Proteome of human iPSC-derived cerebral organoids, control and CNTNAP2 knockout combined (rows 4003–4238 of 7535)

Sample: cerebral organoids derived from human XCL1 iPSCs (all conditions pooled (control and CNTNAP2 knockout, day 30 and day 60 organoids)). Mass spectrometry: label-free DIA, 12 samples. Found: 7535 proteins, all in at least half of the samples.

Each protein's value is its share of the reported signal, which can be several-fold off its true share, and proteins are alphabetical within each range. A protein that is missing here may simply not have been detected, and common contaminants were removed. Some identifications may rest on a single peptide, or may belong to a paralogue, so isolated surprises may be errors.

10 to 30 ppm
- ABCF3
- ABHD6
- ABL2
- ACAD8
- ACADS
- ACOT1
- AHNAK2
- ANAPC4
- ANXA4
- AP1G2
- ARHGEF18
- ARL1
- ARMCX2
- ASF1A
- ATF7
- ATRX
- ATXN7L3B
- BAG3
- BCKDHB
- BCL11A
- BCS1L
- BDH1
- BOD1L1
- BPNT2
- CA3
- CDKAL1
- CEP85
- CERS2
- CKMT1A
- CKS1B
- CLN6
- COG3
- COG8
- COL16A1
- COL4A1
- COMMD10
- COMMD9
- CRELD2
- CST3
- CYB5R2
- DAGLB
- DCAF11
- DCUN1D4
- DDX49
- DDX54
- DDX56
- DEF6
- DHRS11
- DHRS7B
- DHX29
- DHX8
- DIS3L2
- DMXL2
- DNASE1
- DSG2
- E6
- EIF1AD
- EP300
- ERI1
- EXD2
- EXOG
- FKBP11
- FLYWCH2
- FNBP1
- GABRB3
- GALNT7
- GATD1
- GEMIN4
- GLMN
- GNB4
- GNG3
- GNPNAT1
- GPN1
- GPRIN1
- GRB10
- GRWD1
- HEATR6
- HELZ
- HLTF
- HMBS
- HOXB4
- HS3ST4
- HSPB7
- HYPK
- INTS10
- INTS13
- INTS7
- IPO8
- IRF2BP1
- ITGA2
- KCNAB2
- KDM3A
- KIF16B
- LCLAT1
- LDLR
- LIMD1
- LIN54
- LRRC1
- LRRC20
- LYPD1
- MAGOH
- MAIP1
- MAP3K20
- MATN2
- MAU2
- MEAF6
- MEN1
- MFSD10
- MINPP1
- MOCS2
- MPP5
- MRPL13
- MRPL16
- MRPL18
- MRPL4
- MRPL41
- MRPL43
- MRPS5
- N4BP2
- NAXD
- NCAM2
- NDC1
- NDUFAF7
- NDUFB2
- NECTIN2
- NEK9
- NF2
- NME7
- NOTCH1
- NOTCH2
- NPC1
- NSMCE1
- NSMCE4A
- NT5DC1
- NT5DC3
- ODR4
- ORC2
- OSBPL9
- OSGEPL1
- PAPOLA
- PAX6
- PCIF1
- PCP4
- PDZD11
- PFKFB4
- PHF23
- PHF8
- PIANP
- PIP5K1C
- PLCB1
- PLEKHO2
- PLXNB1
- POLDIP2
- POLR1A
- POLR2G
- PPFIA3
- PPM1E
- PPP2R2D
- PPP3CC
- PRKACA
- PRKACB
- PRNP
- PRTFDC1
- PTBP3
- PTCD3
- PTGIS
- QSOX2
- RAB24
- RBFOX2
- RBM7
- RHBDD2
- RPF2
- RPL26L1
- RPS6KA1
- SAP30
- SCAF8
- SCPEP1
- SDF2
- SETMAR
- SFT2D3
- SGF29
- SLC25A17
- SLC31A1
- SLC39A11
- SLC39A6
- SLC4A7
- SNX18
- SNX30
- SPC24
- SPEN
- SRBD1
- SRPX
- SRSF12
- STK38
- STX16
- STX6
- SYN3
- SYNJ2
- TAB2
- TAOK1
- TCF21
- TDG
- TH
- TMED5
- TMEM119
- TMEM70
- TMEM9
- TMF1
- TMTC3
- TNS3
- TOR1A
- TRAF2
- TRIM67
- TRIM72
- TRMT5
- TTC28
- UHRF1
- UNC119
- USP8
- UTP4
- VPS50
- VSNL1
- WDR13
- WDR26
- WDR54
- WDR74
- WDR92
- WFS1
- XXYLT1
- YIPF5
- YME1L1
- YOD1
- ZFP64
- ZFP91
- ZNF148
- ZNF787